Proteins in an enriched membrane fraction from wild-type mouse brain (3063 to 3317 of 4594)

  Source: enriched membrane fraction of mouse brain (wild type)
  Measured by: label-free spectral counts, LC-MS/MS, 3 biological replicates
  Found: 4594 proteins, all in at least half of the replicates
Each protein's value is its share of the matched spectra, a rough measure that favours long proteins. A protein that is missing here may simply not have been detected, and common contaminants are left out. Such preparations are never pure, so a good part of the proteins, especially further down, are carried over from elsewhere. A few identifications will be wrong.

3063. Ubxn4: 53 ppm, known location: endoplasmic reticulum and nucleus
3064. Timm10b: 53 ppm, known location: mitochondrion
3065. Lrrc75a: 53 ppm
3066. Cox6a1: 53 ppm, known location: mitochondrion
3067. Higd1a: 53 ppm, known location: mitochondrion
3068. Cdip1: 53 ppm, known location: late endosome membrane and lysosome
3069. Sfxn4: 53 ppm, known location: mitochondrion
3070. Pgls: 53 ppm, known location: cytoplasm
3071. Ndufv3: 53 ppm, known location: mitochondrion
3072. Tlcd4: 53 ppm, known location: membrane
3073. Nt5c: 53 ppm, known location: cytoplasm
3074. Cemip2: 53 ppm, known location: cell membrane
3075. Sars2: 53 ppm, known location: mitochondrion
3076. Isyna1: 53 ppm, known location: cytoplasm
3077. Cacnb2: 53 ppm, known location: cell membrane and sarcolemma
3078. Enpp2: 53 ppm, known location: secreted
3079. Ddrgk1: 53 ppm, known location: endoplasmic reticulum
3080. Acads: 53 ppm, known location: mitochondrion
3081. Pcmt1: 53 ppm, found in 2 of 3, known location: cytoplasm and cytosol
3082. Ssbp1: 53 ppm, known location: mitochondrion
3083. Lonp2: 53 ppm, known location: peroxisome
3084. Txn: 53 ppm, known location: nucleus and cytoplasm
3085. Bltp1: 53 ppm, known location: cell membrane and endoplasmic reticulum
3086. Uqcr10: 53 ppm, known location: mitochondrion
3087. Scamp2: 53 ppm, known location: Golgi and recycling endosome membrane
3088. Mrpl46: 53 ppm, known location: mitochondrion
3089. Entpd1: 53 ppm, known location: membrane and caveola
3090. Il6st: 53 ppm, known location: cell membrane
3091. Use1: 53 ppm, known location: endoplasmic reticulum
3092. Mtatp6: 53 ppm, known location: mitochondrion
3093. Mtus2: 53 ppm, known location: cytoplasm and cytoskeleton
3094. CLIC1: 53 ppm, known location: nucleus and cytoplasm
3095. Eri3: 53 ppm
3096. Sord: 53 ppm, known location: mitochondrion and cell projection
3097. Cars1: 53 ppm, known location: cytoplasm
3098. Kcnip3: 53 ppm, known location: cytoplasm and cell membrane
3099. Scyl2: 53 ppm, known location: cytoplasmic vesicle and clathrin-coated vesicle
3100. Wdr11: 53 ppm, known location: cytoplasm and cytoskeleton
3101. Dock11: 53 ppm
3102. ARHGAP33: 53 ppm
3103. Tmeff1: 53 ppm, known location: cell membrane
3104. Sh2d5: 53 ppm, known location: postsynaptic density
3105. Fbxo6: 53 ppm, known location: cytoplasm
3106. Chm: 53 ppm, known location: cytoplasm and cytosol
3107. Ddc: 53 ppm
3108. Ptp4a2: 53 ppm, known location: cell membrane and early endosome
3109. Usp24: 53 ppm
3110. Gtpbp1: 53 ppm, known location: cytoplasm
3111. Phka1: 53 ppm, known location: cell membrane
3112. Tnpo1: 53 ppm, known location: cytoplasm and nucleus
3113. Dgkh: 53 ppm, known location: cytoplasm and cell membrane
3114. Pik3r1: 49 ppm
3115. Pag1: 49 ppm, known location: cell membrane
3116. Eepd1: 49 ppm
3117. Dhx29: 49 ppm, known location: cytoplasm
3118. AP3S1: 49 ppm, known location: Golgi and cytoplasmic vesicle membrane
3119. Arc: 49 ppm, known location: extracellular vesicle membrane and postsynaptic cell membrane
3120. Pam16: 49 ppm, known location: mitochondrion
3121. Ube2v1: 49 ppm, known location: nucleus
3122. Sh3glb1: 49 ppm, known location: cytoplasm and Golgi
3123. Ppp1r16a: 49 ppm, known location: cell membrane
3124. Cdh8: 49 ppm, known location: cell membrane
3125. Selenos: 49 ppm, known location: endoplasmic reticulum and cytoplasm
3126. Slc35g2: 49 ppm, known location: cell membrane and cytoplasmic vesicle
3127. Ptdss2: 49 ppm, known location: endoplasmic reticulum and membrane
3128. BRAF: 49 ppm, known location: nucleus and cytoplasm
3129. CLPX: 49 ppm, known location: mitochondrion
3130. Sec62: 49 ppm, known location: endoplasmic reticulum
3131. Gng13: 49 ppm, known location: cell membrane
3132. Lynx1: 49 ppm, known location: cell membrane and cell projection
3133. Qki: 49 ppm, known location: nucleus and cytoplasm
3134. Slc29a2: 49 ppm, known location: apical cell membrane and basolateral cell membrane
3135. Svip: 49 ppm, known location: membrane and smooth endoplasmic reticulum membrane
3136. Ucp3: 49 ppm, known location: mitochondrion
3137. Ptpn2: 49 ppm, known location: endoplasmic reticulum and nucleus
3138. Rock1: 49 ppm, known location: cytoplasm and cytoskeleton
3139. Rhbdd2: 49 ppm, known location: Golgi
3140. Tmeff2: 49 ppm, known location: membrane
3141. Sdhd: 49 ppm, known location: mitochondrion
3142. Gnpda2: 49 ppm, known location: cytoplasm
3143. Slc24a3: 49 ppm, known location: cell membrane
3144. Tmco1: 49 ppm, known location: endoplasmic reticulum and Golgi
3145. Poldip2: 49 ppm, known location: mitochondrion and nucleus
3146. Rell1: 49 ppm, known location: cell membrane
3147. Eml2: 49 ppm, known location: cytoplasm and cytoskeleton
3148. Slc6a2: 49 ppm, known location: cell membrane and cell projection
3149. Atp5f1e: 49 ppm, known location: mitochondrion
3150. Cox7a2l: 49 ppm, known location: mitochondrion
3151. Porcn: 49 ppm, known location: endoplasmic reticulum
3152. Gng12: 49 ppm, known location: cell membrane
3153. Snap23: 49 ppm, known location: cell membrane and synapse
3154. Grcc10: 49 ppm, known location: cytoplasm
3155. RPS26: 49 ppm, known location: cytoplasm and cytosol
3156. Mrps31: 49 ppm, known location: mitochondrion
3157. Tcea1: 49 ppm, known location: nucleus
3158. Dhx9: 49 ppm, known location: nucleus and nucleoplasm
3159. Wasf2: 49 ppm, known location: cytoplasm and cytoskeleton
3160. Vps4b: 49 ppm, known location: late endosome membrane
3161. Gabra5: 49 ppm, known location: postsynaptic cell membrane and cell membrane
3162. Nell2: 49 ppm, known location: secreted
3163. Shisa9: 49 ppm, known location: cell projection and dendritic spine membrane
3164. Tmem160: 49 ppm, known location: mitochondrion
3165. Pfdn2: 49 ppm, known location: nucleus and cytoplasm
3166. Sirt3: 49 ppm, known location: mitochondrion and cytoplasm
3167. Lmf1: 49 ppm, known location: endoplasmic reticulum
3168. Kcnk1: 49 ppm, known location: cell membrane and recycling endosome
3169. Tpp1: 49 ppm, known location: lysosome and melanosome
3170. Cmtm4: 49 ppm, known location: membrane
3171. Rabggtb: 49 ppm
3172. H2aj: 49 ppm, known location: nucleus and chromosome
3173. Avl9: 49 ppm, known location: recycling endosome and membrane
3174. Lpcat3: 49 ppm, known location: endoplasmic reticulum
3175. Timm23: 49 ppm, known location: mitochondrion
3176. Uqcrh: 49 ppm, known location: mitochondrion
3177. Prmt5: 49 ppm, known location: cytoplasm and nucleus
3178. Cryzl1: 49 ppm, known location: early endosome
3179. Msrb2: 49 ppm, known location: mitochondrion
3180. FXYD1: 49 ppm, known location: cell membrane and sarcolemma
3181. Slc25a16: 49 ppm, known location: mitochondrion
3182. GSPT1/GSPT2: 49 ppm
3183. AP1S1: 49 ppm, known location: Golgi and cytoplasmic vesicle membrane
3184. Ccdc22: 49 ppm, known location: endosome and cytoplasm
3185. Man1b1: 49 ppm, known location: endoplasmic reticulum
3186. Nol3: 49 ppm, known location: cytoplasm and mitochondrion
3187. Jph4: 49 ppm, known location: cell membrane and endoplasmic reticulum
3188. B4galnt1: 49 ppm, known location: Golgi
3189. Idi1: 49 ppm, known location: peroxisome
3190. Usp15: 49 ppm, known location: cytoplasm and nucleus
3191. Aip: 49 ppm, known location: cytoplasm
3192. Elp2: 49 ppm, known location: cytoplasm and nucleus
3193. Slc35f1: 49 ppm, known location: cytoplasmic vesicle and secretory vesicle
3194. Sigmar1: 49 ppm, known location: nucleus and cytoplasmic vesicle
3195. UBE2I: 49 ppm, known location: nucleus and cytoplasm
3196. Cox20: 49 ppm, known location: mitochondrion
3197. Chmp2a: 49 ppm, known location: late endosome membrane and cytoplasm
3198. Fam241b: 49 ppm, known location: membrane
3199. Amot: 49 ppm, known location: cell junction and tight junction
3200. Timmdc1: 49 ppm, known location: mitochondrion
3201. Pals1: 49 ppm, known location: Golgi and cell membrane
3202. Pianp: 49 ppm, known location: membrane
3203. Acy1: 49 ppm, known location: cytoplasm
3204. Fgfr1op2: 49 ppm, known location: cytoplasm
3205. P4htm: 49 ppm, known location: endoplasmic reticulum
3206. Stx2: 49 ppm, known location: membrane
3207. Hars2: 49 ppm, known location: mitochondrion
3208. Spred2: 49 ppm, known location: cell membrane and cytoplasmic vesicle
3209. Tmem68: 49 ppm, known location: endoplasmic reticulum
3210. Rpl29: 49 ppm, known location: cytoplasm
3211. Ubtd2: 49 ppm, known location: cytoplasm
3212. Nme3: 49 ppm, known location: mitochondrion and cytoplasm
3213. Kcnip1: 49 ppm, known location: cell membrane and cytoplasm
3214. Fam163b: 49 ppm, known location: membrane
3215. LSM12: 49 ppm, known location: cytoplasm
3216. Ptpn4: 49 ppm, known location: cell membrane and cytoplasm
3217. Galnt2: 49 ppm, known location: Golgi and secreted
3218. WASHC4: 49 ppm, known location: early endosome
3219. Snx19: 49 ppm, known location: early endosome membrane and cytoplasmic vesicle membrane
3220. Maged1: 49 ppm, known location: nucleus and cytoplasm
3221. Ddx3y: 49 ppm, found in 2 of 3, known location: cytoplasm and nucleus
3222. Hacd2: 45 ppm, known location: endoplasmic reticulum
3223. Gclc: 45 ppm
3224. Ap3m1: 45 ppm, known location: Golgi and cytoplasmic vesicle membrane
3225. Map7: 45 ppm, known location: cytoplasm and perinuclear region
3226. Fam3c: 45 ppm, known location: secreted and cytoplasmic vesicle
3227. Dgkq: 45 ppm, known location: cytoplasm and cytosol
3228. Baiap3: 45 ppm, known location: cytoplasm and cytosol
3229. Tcf25: 45 ppm, known location: nucleus and cytoplasm
3230. Lpcat2: 45 ppm, known location: endoplasmic reticulum and Golgi
3231. Rabgef1: 45 ppm, known location: cytoplasm and early endosome
3232. Ppp1cc: 45 ppm, known location: cytoplasm and nucleus
3233. Blvrb: 45 ppm, known location: cytoplasm
3234. Arxes1/Arxes2: 45 ppm, known location: endoplasmic reticulum
3235. Jph1: 45 ppm, known location: cell membrane and endoplasmic reticulum
3236. Myl4: 45 ppm
3237. Kazn: 45 ppm, known location: cell junction and nucleus
3238. Coa3: 45 ppm, known location: mitochondrion
3239. Q5U2Q3, Ester hydrolase C11orf54 homolog: 45 ppm, known location: nucleus and cytoplasm
3240. Gpr107: 45 ppm, known location: cell membrane and Golgi
3241. Ptprm: 45 ppm, known location: cell membrane
3242. Dock5: 45 ppm, known location: cytoplasm and cell membrane
3243. Ttc9: 45 ppm
3244. UBE2K: 45 ppm, known location: cytoplasm
3245. Uba6: 45 ppm
3246. Carmil2: 45 ppm, known location: cytoplasm and cytoskeleton
3247. Atp5if1: 45 ppm, known location: mitochondrion
3248. Apba2: 45 ppm
3249. GMFB: 45 ppm
3250. RPS25: 45 ppm, known location: cytoplasm
3251. S1pr5: 45 ppm, known location: cell membrane
3252. Slc7a1: 45 ppm, known location: cell membrane
3253. Tmem165: 45 ppm, known location: Golgi
3254. RPL38: 45 ppm, known location: cytoplasm
3255. Lrrc4: 45 ppm, known location: membrane and postsynaptic cell membrane
3256. Brinp3: 45 ppm, known location: secreted and mitochondrion
3257. NDUFAB1: 45 ppm, known location: mitochondrion
3258. Alg5: 45 ppm, known location: endoplasmic reticulum
3259. Itch: 45 ppm, known location: cell membrane and cytoplasm
3260. Ubqln1: 45 ppm, known location: nucleus and cytoplasm
3261. Cept1: 45 ppm, known location: endoplasmic reticulum and nucleus
3262. Reps1: 45 ppm, known location: membrane and clathrin-coated pit
3263. Mterf2: 45 ppm, known location: mitochondrion
3264. Bltp3b: 45 ppm, known location: cytoplasm and cytosol
3265. Pitpnc1: 45 ppm, known location: cytoplasm and nucleus
3266. Mrpl40: 45 ppm, known location: mitochondrion
3267. Pdcd5: 45 ppm
3268. Nudt3: 45 ppm, known location: cytoplasm and nucleus
3269. Skic8: 45 ppm, known location: nucleus and cytoplasm
3270. Ei24: 45 ppm, known location: nucleus and cytoplasm
3271. Trmu: 45 ppm, known location: mitochondrion
3272. Ocrl: 45 ppm, known location: cytoplasmic vesicle and phagosome membrane
3273. Hrh1: 45 ppm, known location: cell membrane
3274. Rbm3: 45 ppm, known location: nucleus and cytoplasm
3275. Bace1: 45 ppm, known location: cell membrane and Golgi
3276. Anxa3: 45 ppm
3277. Dtx3: 45 ppm, known location: cytoplasm
3278. Arfgap3: 45 ppm, known location: cytoplasm and Golgi
3279. Trarg1: 45 ppm, known location: cell membrane and endomembrane system
3280. Kgd4: 45 ppm, known location: mitochondrion
3281. Enpp5: 45 ppm, known location: secreted and membrane
3282. Lrrtm4: 45 ppm, known location: cell membrane and postsynaptic cell membrane
3283. Coro7: 45 ppm, known location: Golgi and cytoplasmic vesicle
3284. Galk1: 45 ppm
3285. Mgst1: 45 ppm, known location: endoplasmic reticulum and mitochondrion
3286. Snx14: 45 ppm, found in 2 of 3, known location: lysosome and late endosome membrane
3287. Ndufb1: 45 ppm, known location: mitochondrion
3288. Lamtor3: 45 ppm, known location: late endosome membrane
3289. KIF3B: 45 ppm, known location: cytoplasm and cytoskeleton
3290. Rasgrp1: 45 ppm, known location: cytoplasm and cytosol
3291. Acot8: 45 ppm, known location: peroxisome
3292. Prune1: 45 ppm, known location: cytoplasm and nucleus
3293. Sirt5: 45 ppm, known location: mitochondrion and cytoplasm
3294. Tbc1d10a: 45 ppm, known location: cell projection and microvillus
3295. Prps2: 45 ppm
3296. Snf8: 45 ppm, known location: cytoplasm and endosome membrane
3297. Sgpp1: 45 ppm, known location: endoplasmic reticulum and cell membrane
3298. Sqstm1: 45 ppm, known location: cytoplasmic vesicle and autophagosome
3299. Tmem240: 45 ppm, known location: synapse and cell membrane
3300. Pla2g7: 45 ppm, known location: secreted and extracellular space
3301. Slc30a10: 45 ppm, known location: cell membrane and Golgi
3302. Tspan6: 45 ppm, known location: membrane
3303. Pip4p1: 45 ppm, known location: late endosome membrane and lysosome
3304. Magt1: 45 ppm, known location: cell membrane and endoplasmic reticulum
3305. Hnrnpl: 45 ppm, known location: nucleus and nucleoplasm
3306. Lmf2: 45 ppm, known location: endoplasmic reticulum
3307. Slco3a1: 45 ppm, known location: basolateral cell membrane and apical cell membrane
3308. Rsu1: 45 ppm
3309. Txndc12: 45 ppm, known location: endoplasmic reticulum
3310. Pacsin2: 45 ppm, known location: cytoplasm and cytoskeleton
3311. Fgb: 45 ppm, known location: secreted
3312. GMPR: 45 ppm
3313. Msmo1: 45 ppm, known location: endoplasmic reticulum
3314. Armcx3: 45 ppm, known location: mitochondrion and cytoplasm
3315. Rictor: 45 ppm, known location: cell membrane and endoplasmic reticulum
3316. Acvr1b: 45 ppm, known location: cell membrane
3317. Ehbp1: 45 ppm, known location: cytoplasm and membrane